# KCNB1, Potassium voltage-gated channel subfamily B member 1, Homo sapiens [Q14721]

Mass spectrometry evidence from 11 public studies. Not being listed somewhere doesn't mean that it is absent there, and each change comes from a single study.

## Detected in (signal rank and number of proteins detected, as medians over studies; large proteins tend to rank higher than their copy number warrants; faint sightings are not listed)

- prefrontal cortex  #3300 of 8500 (1 study)
- dentate gyrus  #2500 of 4900 (1 study)
- D283 Med cells  #4600 of 9600 (1 study)
- white matter  #4100 of 6900 (1 study)
- HEK293 cells  #6900 of 11000 (1 study)
- SK-MEL-28 cells  #7500 of 11000 (1 study)

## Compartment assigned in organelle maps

- plasma membrane  iNeurons

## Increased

- human iPSC-derived cells carrying doxycycline-inducible NGN2, cultured feeder-free | day 7 of neuronal induction vs undifferentiated iPSCs | quantified only in Day 7 neurons (n=3)
- human iPSC-derived cells carrying doxycycline-inducible NGN2, cultured feeder-free | day 14 of neuronal induction vs undifferentiated iPSCs | quantified only in Day 14 neurons (n=3)
- human KOLF2.1J iPSCs differentiated into neurons in culture | day 10 of neuronal differentiation vs undifferentiated iPSCs | quantified only in day 10 (n=5)
- human KOLF2.1J iPSCs differentiated into neurons in culture | day 14 of neuronal differentiation vs undifferentiated iPSCs | quantified only in day 14 (n=5)
- human KOLF2.1J iPSCs differentiated into neurons in culture | day 21 of neuronal differentiation vs undifferentiated iPSCs | quantified only in day 21 (n=5)
- in vitro differentiated human SGBS adipocytes | rosiglitazone vs DMSO (4 days) | 2.4-fold (n=4)
- in vitro differentiated human SGBS adipocytes | 10 µM TBBPS vs DMSO (4 days) | 1.6-fold (n=4)
- in vitro differentiated human SGBS adipocytes | 10 µM TCBPS vs DMSO (4 days) | 2.1-fold (n=4)
- in vitro differentiated human SGBS adipocytes | rosiglitazone vs DMSO (8 days) | 3.3-fold (n=3); this study has 2 more such comparisons

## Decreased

- human iPSC-derived (KOLF2.1J) neurons differentiated for 21 days | HSV-1 (MOI 1, 5 days) vs mock infection | 2.3-fold (n=3)
- in vitro differentiated human SGBS adipocytes | 10 µM TBBPA vs DMSO (8 days) | quantified only in DMSO 8 days (n=4)

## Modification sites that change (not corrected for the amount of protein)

- T804 and/or S805 phosphorylation (Q14721): differentiated human SGBS adipocytes at day 12 | 2 µM rosiglitazone vs solvent control | quantified only in rosiglitazone (n=4)